**RAR1, Cysteine and histidine-rich domain-containing protein RAR1, Arabidopsis thaliana**

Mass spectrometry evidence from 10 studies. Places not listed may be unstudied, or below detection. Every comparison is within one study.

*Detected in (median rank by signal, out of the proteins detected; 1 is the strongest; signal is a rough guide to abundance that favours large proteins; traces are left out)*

mature pollen; rank 1600 of 3700 (1 study)
cell suspension culture; rank 2000 of 4800 (1 study)
dry seed; rank 1900 of 2800 (1 study)
seedling; rank 3200 of 5600 (4 studies, 2400 to 3900)

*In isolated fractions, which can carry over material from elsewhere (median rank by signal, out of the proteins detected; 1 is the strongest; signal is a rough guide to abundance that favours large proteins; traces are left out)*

cell suspension culture, soluble fraction; rank 1400 of 6000 (1 study)

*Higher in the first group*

pNHP2 line vs wild type, in leaves of 28-day-old Arabidopsis thaliana plants: 2x (n=3)

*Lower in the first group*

imbibed (48 h) vs after-ripened seeds, monosomal fraction, in seeds of Arabidopsis thaliana accession Cvi-0: 2x (n=3)
Cvi-0 vs Col-0, imbibed seeds, polysomal fraction, in seeds of Arabidopsis thaliana accession Cvi-0 vs seeds of Arabidopsis thaliana accession Col-0: 1.7x (n=3)